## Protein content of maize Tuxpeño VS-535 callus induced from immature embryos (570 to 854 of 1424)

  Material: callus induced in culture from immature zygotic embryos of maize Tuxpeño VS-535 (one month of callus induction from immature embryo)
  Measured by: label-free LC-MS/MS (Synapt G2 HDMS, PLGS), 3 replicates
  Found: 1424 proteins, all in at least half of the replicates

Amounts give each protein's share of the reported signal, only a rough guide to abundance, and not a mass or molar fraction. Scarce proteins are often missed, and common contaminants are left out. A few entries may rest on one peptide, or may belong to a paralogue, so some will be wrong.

570. General regulatory factor2 (LOC100279512) [K7TL05]  420 ppm
571. Vacuolar proton pump subunit B (LOC100282598) [B6T9C0]  420 ppm
572. Vacuolar proton pump subunit B (VATB1_1) [A0A3L6E933]  420 ppm
573. Beta-glucosidase_ chloroplastic (ZEAMMB73_Zm00001d023994) [A0A1D6IX61]  420 ppm
574. Guanine nucleotide-binding protein beta subunit-like protein (LOC100280585) [B6SJ21]  420 ppm
575. ATP synthase subunit 1 (ZEAMMB73_Zm00001d016118) [A0A1D6H5I4]  420 ppm
576. Sorbitol dehydrogenase (SDH) [A0A317Y8Z2]  420 ppm
577. Sorbitol dehydrogenase (B6TEC1)  420 ppm
578. Eukaryotic initiation factor 4A (LOC100284697) [B4FBK3]  420 ppm
579. Eukaryotic initiation factor 4A (Q41741)  420 ppm
580. Annexin (LOC542749) [Q43863]  420 ppm
581. Aspartate aminotransferase (B8A0T6)  410 ppm
582. Aspartate aminotransferase (ASP1_3) [A0A3L6EK06]  410 ppm
583. Aspartate aminotransferase (ZEAMMB73_Zm00001d016198) [A0A1D6H679]  410 ppm
584. Pathogenesis-related protein 10 (PR10.1) [D4HR93]  410 ppm
585. Vacuolar proton pump subunit B (ZEAMMB73_Zm00001d036961) [K7W9V2]  410 ppm
586. Pyruvate_ phosphate dikinase (C5IHD4)  400 ppm
587. Actin-1 (ZEAMMB73_Zm00001d013410) [A0A1D6GJ11]  400 ppm
588. aconitate hydratase (B4FIT6)  400 ppm
589. Beta-fructofuranosidase_ cell wall isozyme (ZEAMMB73_Zm00001d016708) [A0A1D6H9Z1]  400 ppm
590. ATP-dependent DNA helicase (ZEAMMB73_Zm00001d040704) [A0A1D6MSC2]  400 ppm
591. Lactoylglutathione lyase (GLYI-11_3) [A0A3L6G6C9]  400 ppm
592. Adenosylhomocysteinase (ZEAMMB73_Zm00001d049239) [A0A1D6PTE3]  390 ppm
593. Elongation factor 1-alpha (Q9M7E2)  390 ppm
594. Phenylalanine ammonia-lyase (C0P7P3)  390 ppm
595. GTP-binding nuclear protein (RAN2_0) [A0A3L6FAJ9]  390 ppm
596. Glyoxylase1 (ZEAMMB73_Zm00001d024245) [A0A1D6IYD6]  390 ppm
597. Lactoylglutathione lyase (LOC542115) [C0PK05]  390 ppm
598. Lactoylglutathione lyase (B6TPH0)  390 ppm
599. Protein disulfide-isomerase (PDIL1-1) [Q5EUE1]  390 ppm
600. Glutamine synthetase3 isoform 1 (LOC542215) [K7W1Q7]  390 ppm
601. Beta-fructofuranosidase, cell wall isozyme (P49174)  390 ppm
602. Peroxiredoxin (LOC100283392) [B4FN24]  390 ppm
603. Peroxiredoxin (PRXIIC) [A0A3L6DPG5]  390 ppm
604. Protein disulfide-isomerase (ZEAMMB73_Zm00001d049099) [A0A1D6PSC4]  380 ppm
605. Glutamine synthetase3 isoform 1 (ZEAMMB73_Zm00001d048050) [A0A1D6PGP8]  380 ppm
606. Lactoylglutathione lyase (GlxI) [Q6XC06]  380 ppm
607. Beta-fructofuranosidase_ cell wall isozyme (INVA) [A0A3L6EFD5]  380 ppm
608. Glutamine synthetase (ZEAMMB73_Zm00001d051804) [A0A1D6Q9W2]  380 ppm
609. UDP-arabinopyranose mutase 3 (ZEAMMB73_Zm00001d006820) [A0A1D6F125]  380 ppm
610. Actin-7 (ZEAMMB73_Zm00001d012100) [A0A1D6G6H4]  380 ppm
611. S-adenosylmethionine synthase (Q8W531)  380 ppm
612. 60S ribosomal protein L12 (RPL12_6) [A0A3L6G2H7]  380 ppm
613. ATP-dependent DNA helicase (UAM3_2) [A0A3L6FLD4]  370 ppm
614. Malic enzyme (ZEAMMB73_Zm00001d043601) [A0A1D6NDJ5]  370 ppm
615. Malic enzyme (D0EZN9)  370 ppm
616. Protein disulfide-isomerase (A5A5E7)  370 ppm
617. Guanine nucleotide-binding protein subunit beta-like protein A (RACK1A_1) [A0A3L6DUI8]  370 ppm
618. Globulin-1 (O81250)  370 ppm
619. Globulin-1 (Q9SBE8)  370 ppm
620. Malic enzyme (B8A2V9)  370 ppm
621. 60S ribosomal protein L12-1 (RPL12A) [A0A3L6EQT9]  370 ppm
622. Globulin-1 (Q9SBE9)  370 ppm
623. Globulin-1 (O81253)  370 ppm
624. Sorbitol dehydrogenase (LOC100283066) [A0A1D6KL30]  370 ppm
625. Cytochrome P450 CYP74A19 (aos2) [A0A096PQR7]  370 ppm
626. 60S ribosomal protein L12 (RPL12_4) [A0A3L6F2P9]  370 ppm
627. 60S ribosomal protein L12-3 (LOC100216970) [B4FN19]  370 ppm
628. 60S ribosomal protein L12 (RPL12_5) [A0A3L6FYG1]  370 ppm
629. General regulatory factor2 (ZEAMMB73_Zm00001d025617) [A0A1D6J841]  360 ppm
630. Cytochrome P450 CYP74A19 (B6SUP5)  360 ppm
631. GTP-binding nuclear protein (Q9ZPJ5)  360 ppm
632. NADP-dependent oxidoreductase P1 (B6TDE0)  360 ppm
633. Guanine nucleotide-binding protein beta subunit-like protein (LOC100216946) [B4FKM1]  360 ppm
634. Allene oxide synthase 2 (CYP74A2_1) [A0A317YD84]  360 ppm
635. 2-alkenal reductase (NADP(+)-dependent) (DBR_3) [A0A3L6DMX7]  360 ppm
636. Actin-1 (ACT1) [P02582]  360 ppm
637. Restorer of fertility2 (ZEAMMB73_Zm00001d045706) [A0A1D6NYE8]  360 ppm
638. Phenylalanine/tyrosine ammonia-lyase (PAL1) [Q8VXG7]  360 ppm
639. 23-bisphosphoglycerate-independent phosphoglycerate mutase 1 (ZEAMMB73_Zm00001d018021) [A0A1D6HK88]  360 ppm
640. T-cytoplasm male sterility restorer factor 2 (rf2) [Q94G64]  350 ppm
641. Heat shock protein 90-2 (ZEAMMB73_Zm00001d031332) [A0A1D6KID1]  350 ppm
642. Heat shock protein 90 (HSP90-1) [C1K9J1]  350 ppm
643. Aldehyde dehydrogenase family 2 member B7_ mitochondrial (ALDH2B7) [A0A3L6DGA5]  350 ppm
644. Translation initiation factor (eIF-4A) [O24558]  350 ppm
645. Heat shock protein 81-1 (HSP81-1_0) [A0A3L6F8S8]  350 ppm
646. HATPase_c domain-containing protein (C0PLZ0)  350 ppm
647. Tr-type G domain-containing protein (ZEAMMB73_Zm00001d009227) [A0A1D6FI94]  350 ppm
648. Aldehyde dehydrogenase 2-1 (rf2a) [W8SQV6]  350 ppm
649. Heat shock protein 90-2 (LOC103647533) [A0A1D6ES19]  350 ppm
650. Pyruvate_ phosphate dikinase (C5IHD0)  350 ppm
651. Superoxide dismutase (LOC542764) [B4F925]  350 ppm
652. Restorer of fertility2 (LOC732806) [A0A1D6NYF1]  350 ppm
653. Actin-1 (B4G1E1)  350 ppm
654. Pyrophosphate--fructose 6-phosphate 1-phosphotransferase subunit beta (PFP-BETA_0) [A0A3L6DGI5]  350 ppm
655. Pyrophosphate--fructose 6-phosphate 1-phosphotransferase subunit beta (PFP-BETA) [A0A1D6NR86]  340 ppm
656. Pyrophosphate--fructose 6-phosphate 1-phosphotransferase subunit beta (LOC100282190) [B4FQM2]  340 ppm
657. Uncharacterized protein sll0103 (sll0103_12) [A0A3L6GBW9]  340 ppm
658. Elongation factor 1-alpha 2 (ZEAMMB73_Zm00001d037882) [A0A1D6M1J8]  340 ppm
659. 2_3-bisphosphoglycerate-independent phosphoglycerate mutase (PMGI_6) [A0A3L6EQJ2]  340 ppm
660. Elongation factor 1-alpha (ZEAMMB73_Zm00001d037877) [A0A1D6M1J1]  340 ppm
661. 40S ribosomal protein SA (GSVIVT00034021001_2) [A0A317YG66]  340 ppm
662. 40S ribosomal protein SA (ZEAMMB73_Zm00001d027527) [A0A1D6JMV2]  340 ppm
663. GTP-binding nuclear protein (C0PAU9)  330 ppm
664. 40S ribosomal protein SA (Zm00014a_012433) [A0A317YG67]  330 ppm
665. Peroxidase (PER2_18) [A0A3L6E2A2]  330 ppm
666. 40S ribosomal protein SA (B4FTD2)  330 ppm
667. 40S ribosomal protein SA (B6T6X2)  330 ppm
668. Prohibitin (PHB2) [Q9M588]  330 ppm
669. Prohibitin-3_ mitochondrial (PHB3_0) [A0A3L6GAD7]  330 ppm
670. Heat shock protein 90-2 (LOC100272368) [A0A1D6I6T8]  330 ppm
671. Heat shock protein 90-2 (ZEAMMB73_Zm00001d020898) [A0A1D6I6T7]  330 ppm
672. Protein disulfide-isomerase (PDI_0) [A0A3L6F8B4]  330 ppm
673. 1-aminocyclopropane-1-carboxylate oxidase 1 (LOC100283053) [C0PEP2]  330 ppm
674. Aspartate aminotransferase (B7ZXK1)  330 ppm
675. Prohibitin (B6TP36)  320 ppm
676. Actin-7 (ZEAMMB73_Zm00001d039143) [A0A1D6MDU9]  320 ppm
677. Malic enzyme (Zm00014a_008028) [A0A3L6FIA3]  320 ppm
678. Actin-2 (ACT2_1) [A0A3L6E9L6]  320 ppm
679. Elongation factor 1-gamma 3 (B6TGB2)  320 ppm
680. Superoxide dismutase (Zm00014a_014906) [A0A3L6DNT3]  320 ppm
681. Sorbitol dehydrogenase (Q0QWI2)  320 ppm
682. Polyubiquitin containing 7 ubiquitin monomers (B6SJU5)  320 ppm
683. Elongation factor 1-alpha (ZEAMMB73_Zm00001d021788) [A0A1D6IFM0]  320 ppm
684. Actin-7 (ZEAMMB73_Zm00001d014739) [A0A1D6GVY6]  320 ppm
685. Actin-7 (ZEAMMB73_Zm00001d009276) [A0A1D6FII3]  320 ppm
686. Actin-1 (ACT1_0) [A0A3L6D8Y6]  320 ppm
687. Monodehydroascorbate reductase (AFRR_1) [A0A3L6G1K4]  320 ppm
688. 40S ribosomal protein SA (LOC100282918) [K7VGZ6]  320 ppm
689. Uncharacterized protein (A0A1X8FXB2)  320 ppm
690. Protein disulfide-isomerase (PDI) [P52588]  320 ppm
691. Monodehydroascorbate reductase homolog1 (LOC100501585) [C4J4E4]  320 ppm
692. Tubulin beta chain (C0PA67)  320 ppm
693. Malate synthase (ZEAMMB73_Zm00001d003247) [A0A1D6E7V9]  310 ppm
694. Phenylalanine ammonia-lyase (LOC100384215) [A0A1D6E5Z0]  310 ppm
695. Elongation factor 1-gamma 2 (Os02g0220500_1) [A0A3L6E6H8]  310 ppm
696. Superoxide dismutase (LOC100193398) [B4F9H6]  310 ppm
697. Superoxide dismutase [Mn] 3.4, mitochondrial (SODA.3) [P41980]  310 ppm
698. Elongation factor gamma1 (ZEAMMB73_Zm00001d036959) [A0A1D6LSP2]  310 ppm
699. Malate synthase, glyoxysomal (LIP) [P49081]  310 ppm
700. Exoglucanase1 (LOC100191390) [A0A1D6L4E5]  310 ppm
701. Putative aconitate hydratase_ cytoplasmic (Zm00014a_014851) [A0A317Y6F2]  310 ppm
702. Exoglucanase1 (ZEAMMB73_Zm00001d034015) [A0A1D6L4E9]  310 ppm
703. Exoglucanase (exg1) [Q9LLB8]  310 ppm
704. Aconitate hydratase (LOC100304277) [A0A1D6JMZ9]  310 ppm
705. Pyruvate decarboxylase 2 (PDC2_1) [A0A317Y9W8]  310 ppm
706. Glutamine synthetase root isozyme 3 (B6TBF3)  310 ppm
707. Pyruvate decarboxylase (pdc3) [Q8S4W8]  310 ppm
708. Aconitate hydratase (LOC100304315) [A0A1D6PJL0]  310 ppm
709. Aconitate hydratase (Zm00014a_013916) [A0A3L6DC48]  310 ppm
710. 40S ribosomal protein SA (GSVIVT00034021001_3) [A0A3L6DAR1]  310 ppm
711. Malate dehydrogenase (Q93XD0)  310 ppm
712. 40S ribosomal protein SA (ZEAMMB73_Zm00001d006871) [A0A1D6F1Q4]  310 ppm
713. ATP synthase subunit alpha_ mitochondrial (ATPA_1) [A0A3L6ENI5]  300 ppm
714. Aspartic proteinase oryzasin-1 (Os05g0567100_4) [A0A3L6DUK6]  300 ppm
715. Pyrophosphate--fructose 6-phosphate 1-phosphotransferase subunit beta (PFP-BETA_1) [A0A3L6E6M0]  300 ppm
716. WD_REPEATS_REGION domain-containing protein (B8A2B4)  300 ppm
717. Triose phosphate isomerase5 (LOC100280823) [B6SMQ5]  300 ppm
718. Malate synthase (LIP_3) [A0A3L6FQZ6]  300 ppm
719. Putative UDP-arabinopyranose mutase 5 (ZEAMMB73_Zm00001d014000) [A0A1D6GPC5]  300 ppm
720. Triosephosphate isomerase_ cytosolic (B6SMV7)  300 ppm
721. Peroxidase (LOC100276245) [C0HHA6]  300 ppm
722. Globulin-1 (O81255)  300 ppm
723. Superoxide dismutase [Mn] 3.1, mitochondrial (SODA.4) [P09233]  300 ppm
724. 4-hydroxy-7-methoxy-3-oxo-3,4-dihydro-2H-1,4-benzoxazin-2-yl glucosidebeta-D-glucosidase (Zm00014a_012527) [A0A3L6GAI3]  300 ppm
725. CBS domain protein (LOC100283846) [B4G1D2]  300 ppm
726. Uncharacterized protein (B4FXR6)  290 ppm
727. UDP-sugar pyrophosphorylase (USP_2) [A0A3L6EAY7]  290 ppm
728. Aconitate hydratase 1 (ZEAMMB73_Zm00001d027558) [A0A1D6JN03]  290 ppm
729. Globulin-1 (O81254)  290 ppm
730. Catalase (LOC542369) [B6UHU1]  290 ppm
731. Phenylalanine ammonia-lyase (PAL_1) [A0A3L6G1W0]  290 ppm
732. Heat shock protein 81-1 (HSP81-1_2) [A0A317Y293]  290 ppm
733. Heat shock protein 90-2 (ZEAMMB73_Zm00001d006008) [A0A1D6ES21]  290 ppm
734. Glucose-6-phosphate isomerase, cytosolic (PHI1) [P49105]  290 ppm
735. Elongation factor 1-alpha (REFA1_6) [A0A3L6EA27]  290 ppm
736. V-type proton ATPase catalytic subunit A (ZEAMMB73_Zm00001d015426) [A0A1D6H1R5]  290 ppm
737. HSP protein (ZEAMMB73_Zm00001d052855) [A0A1D6QKI4]  290 ppm
738. 4-hydroxy-7-methoxy-3-oxo-3,4-dihydro-2H-1,4-benzoxazin-2-yl glucoside beta-D-glucosidase 2, chloroplastic (GLU2) [Q41761]  290 ppm
739. Nucleoside diphosphate kinase I (C4P9N1)  290 ppm
740. Triosephosphate isomerase_ chloroplastic (TPIC_0) [A0A3L6DWP3]  290 ppm
741. Globulin 1 (Q94FF2)  290 ppm
742. Globulin 1 (Q93WG6)  290 ppm
743. Globulin 1 (Q94FE9)  290 ppm
744. Globulin 1 (Q94FE8)  290 ppm
745. Globulin 1 (Q94FE7)  290 ppm
746. Globulin 1 (Q94FF8)  290 ppm
747. Globulin 1 (Q94FF7)  290 ppm
748. Superoxide dismutase [Mn] 3.3, mitochondrial (SODA.2) [P41979]  290 ppm
749. Leucine aminopeptidase 2 chloroplastic (ZEAMMB73_Zm00001d014290) [A0A1D6GRR2]  290 ppm
750. Superoxide dismutase (Q43273)  280 ppm
751. Globulin 1 (Q94FF6)  280 ppm
752. Catalase isozyme 1 (CAT1) [P18122]  280 ppm
753. Triosephosphate isomerase (LOC100191222) [B4FTJ0]  280 ppm
754. Triosephosphate isomerase, chloroplastic (B4F820)  280 ppm
755. Serine hydroxymethyltransferase (B4FBF4)  280 ppm
756. Serine hydroxymethyltransferase (B6T7J7)  280 ppm
757. 23-bisphosphoglycerate-independent phosphoglycerate mutase 1 (ZEAMMB73_Zm00001d037501) [A0A1D6LYA3]  280 ppm
758. 2_3-bisphosphoglycerate-independent phosphoglycerate mutase (PMGI_1) [A0A317YH15]  270 ppm
759. Multifunctional fusion protein (B6TJ90)  270 ppm
760. Serine hydroxymethyltransferase (ZEAMMB73_Zm00001d049234) [K7TSD2]  270 ppm
761. Phosphoglycerate kinase (B6STH5)  270 ppm
762. 14-3-3-like protein GF14-C (Zm00014a_001064) [A0A317Y470]  270 ppm
763. Globulin-1 (O81256)  270 ppm
764. 14-3-3-like protein GF14-C (Zm00014a_015572) [A0A3L6EYY9]  270 ppm
765. 14-3-3-like protein (LOC100285226) [B6U284]  270 ppm
766. Triose phosphate isomerase2 (LOC100193000) [A0A1D6ETY2]  270 ppm
767. Triosephosphate isomerase_ chloroplastic (TPIC_4) [A0A3L6FWK0]  270 ppm
768. Malate dehydrogenase (CYTMDH) [G9DBM9]  270 ppm
769. 14-3-3-like protein (LOC103643291) [B6SRI4]  270 ppm
770. Phosphoglycerate kinase (ZEAMMB73_Zm00001d038579) [A0A1D6M7C2]  270 ppm
771. Cystathionine beta synthase domain protein1 (adh1F) [Q5GA18]  270 ppm
772. Triosephosphate isomerase, chloroplastic (B4FDF4)  270 ppm
773. GTP-binding nuclear protein (RAN1_1) [A0A3L6DIK8]  270 ppm
774. Beta-D-glucosidase (G0YVY6)  270 ppm
775. Monodehydroascorbate reductase 5 mitochondrial (LOC100272772) [B4FQK0]  270 ppm
776. Triosephosphate isomerase, chloroplastic (B4FCE2)  270 ppm
777. 14-3-3-like protein (Q6PLR9)  260 ppm
778. Phosphoglycerate kinase (C0PDB0)  260 ppm
779. Cell wall invertase Incw1 (Q9ZTL2)  260 ppm
780. Tubulin beta-5 chain (TUBB5) [Q43697]  260 ppm
781. Tubulin beta-8 chain (TUBB8) [Q41785]  260 ppm
782. Superoxide dismutase [Mn] 3.2, mitochondrial (SODA.1) [P41978]  260 ppm
783. ATP-dependent DNA helicase (CDC48_1) [A0A317YBF8]  260 ppm
784. Heat shock protein 81-1 (HSP81-1_1) [A0A3L6E486]  260 ppm
785. Glutathione transferase5 (LOC542734) [A0A1D6L6U6]  260 ppm
786. UDP-glucuronic acid decarboxylase 6 (UXS6_0) [A0A3L6D7I5]  260 ppm
787. Catalase (CAT2_2) [A0A317YG83]  260 ppm
788. Germin-like protein (ZEAMMB73_Zm00001d008210) [A0A1D6FAX1]  260 ppm
789. UDP-arabinopyranose mutase 3 (ZEAMMB73_Zm00001d013751) [A0A1D6GLV8]  260 ppm
790. Secretory protein (LOC100283021) [B6TDW7]  260 ppm
791. Triosephosphate isomerase (B6UG30)  260 ppm
792. UDP-glucuronic acid decarboxylase 5 (ZEAMMB73_Zm00001d026399) [A0A1D6JFD3]  260 ppm
793. Hsp70 protein (hsp) [Q9S986]  250 ppm
794. Aconitate hydratase (Os08g0191100_2) [A0A3L6FY61]  250 ppm
795. Aconitate hydratase (ZEAMMB73_Zm00001d048358) [A0A1D6PJK9]  250 ppm
796. Salt tolerance protein (B6T887)  250 ppm
797. Pyruvate_ phosphate dikinase (C5IHE4)  250 ppm
798. Late embryogenesis abundant protein Lea14-A (LEA14-A_1) [A0A317YDB0]  250 ppm
799. Salt tolerance protein (B6STY9)  250 ppm
800. Actin (Q19R76)  250 ppm
801. Elongation factor 1-beta (Os07g0662500) [A0A3L6DVP0]  250 ppm
802. Elongation factor 1-beta (ZEAMMB73_Zm00001d022513) [B6SLK4]  250 ppm
803. Malate dehydrogenase (ZEAMMB73_Zm00001d039089) [A0A1D6MDI3]  250 ppm
804. Pyrophosphate--fructose 6-phosphate 1-phosphotransferase subunit beta (LOC100382182) [C0P567]  250 ppm
805. Cytosol aminopeptidase domain-containing protein (Zm00014a_036250) [A0A317Y4D3]  250 ppm
806. Pyruvate_ phosphate dikinase 2 (PPDK2) [A0A3L6DVY3]  250 ppm
807. hydroperoxide dehydratase (B7ZY42)  240 ppm
808. Pyruvate orthophosphate dikinase2 (ZEAMMB73_Zm00001d010321) [A0A1D6FQF0]  240 ppm
809. Leucine aminopeptidase 2_ chloroplastic (Os02g0794700_1) [A0A3L6DA76]  240 ppm
810. Beta-glucosidase 17 (LOC103641409) [A0A1D6J2J3]  240 ppm
811. 60S ribosomal protein L12 (B6T1W9)  240 ppm
812. UTP--glucose-1-phosphate uridylyltransferase (UGPA_3) [A0A3L6ESA4]  240 ppm
813. CBS domain-containing protein (C4J100)  240 ppm
814. Adenosine kinase 2 (LOC103646212) [A0A1D6E5Z5]  240 ppm
815. Adenosine kinase 2 (Zm00014a_029755) [A0A3L6G2U9]  240 ppm
816. Tubulin beta chain (TUBB7_3) [A0A3L6DEE4]  240 ppm
817. Tubulin beta-7 chain (TUBB7) [Q41784]  240 ppm
818. GTP-binding nuclear protein (ZEAMMB73_Zm00001d011328) [A0A1D6FYZ5]  240 ppm
819. Monodehydroascorbate reductase 5 mitochondrial (ZEAMMB73_Zm00001d024633) [A0A1D6J0R8]  240 ppm
820. Phosphoglucomutase_ cytoplasmic 2 (PGMC2_4) [A0A3L6EFR0]  240 ppm
821. Elongation factor 1-gamma 3 (LOC100282446) [B6T7G7]  240 ppm
822. 3-ketoacyl-CoA thiolase 2 peroxisomal (LOC100192501) [B4FBK8]  230 ppm
823. 2_3-bisphosphoglycerate-independent phosphoglycerate mutase (PMGI_3) [A0A3L6ESD0]  230 ppm
824. 23-bisphosphoglycerate-independent phosphoglycerate mutase 1 (ZEAMMB73_Zm00001d036858) [A0A1D6LS59]  230 ppm
825. Aconitate hydratase (Os08g0191100_8) [A0A3L6GAE8]  230 ppm
826. 3-ketoacyl-CoA thiolase 2_ peroxisomal (B6TIL6)  230 ppm
827. Elongation factor 1-beta (B6T1G9)  230 ppm
828. Tubulin beta chain (ZEAMMB73_Zm00001d043158) [B4FTM1]  230 ppm
829. 2_3-bisphosphoglycerate-independent phosphoglycerate mutase (PMGI_5) [A0A3L6F7N0]  230 ppm
830. Adenosine kinase 2 (ZEAMMB73_Zm00001d003017) [A0A1D6E5Z6]  230 ppm
831. Uncharacterized protein (C0P746)  230 ppm
832. Zeamatin-like protein (zlp) [B8QXY1]  230 ppm
833. Phosphoglycerate kinase (Zm00014a_013674) [A0A3L6E862]  230 ppm
834. pyruvate decarboxylase (LOC541919) [B7ZX31]  230 ppm
835. Pathogenesis-related protein 10 (LOC100280981) [B6SQM6]  230 ppm
836. Aconitate hydratase (ZEAMMB73_Zm00001d004564) [A0A1D6EGA6]  230 ppm
837. Glutathione S-transferase GST 30 (ZEAMMB73_Zm00001d029708) [Q9FQA9]  230 ppm
838. Cell division cycle protein 48 (LOC100382880) [A0A1D6GQ42]  230 ppm
839. Pathogenesis-related protein 1A (PR1A_0) [A0A3L6FYK5]  230 ppm
840. Major pollen allergen Bet v 1-L (BETV1L) [A0A3L6GEH5]  230 ppm
841. Aconitate hydratase (ZEAMMB73_Zm00001d024952) [A0A1D6J318]  230 ppm
842. Aconitate hydratase (LOC100281040) [B6SRL2]  230 ppm
843. Tubulin beta-2 chain (TUBB2) [P18026]  230 ppm
844. CCHC-type domain-containing protein (B4FNK1)  230 ppm
845. Chitin-binding type-1 domain-containing protein (B4FK87)  230 ppm
846. Cell division control protein 48 homolog D (LOC103639569) [K7VQA7]  220 ppm
847. Elongation factor 1-beta (B6SIK8)  220 ppm
848. Metacaspase type II (ZEAMMB73_Zm00001d010672) [A0A1D6FSN1]  220 ppm
849. Triosephosphate isomerase_ cytosolic (Zm00014a_015155) [A0A3L6DT24]  220 ppm
850. Pathogenesis-related protein 1 (ZEAMMB73_Zm00001d004089) [A0A1D6EDD4]  220 ppm
851. Cell division control protein 48 homolog D (pco097024a) [A0A1D6KUI9]  220 ppm
852. Ketol-acid reductoisomerase_ chloroplastic (Os05g0573700_4) [A0A3L6DMT8]  220 ppm
853. Ketol-acid reductoisomerase (ZEAMMB73_Zm00001d009638) [A0A1D6FKV6]  220 ppm
854. Cell division control protein 48 homolog D (ZEAMMB73_Zm00001d027707) [A0A1D6JNX2]  220 ppm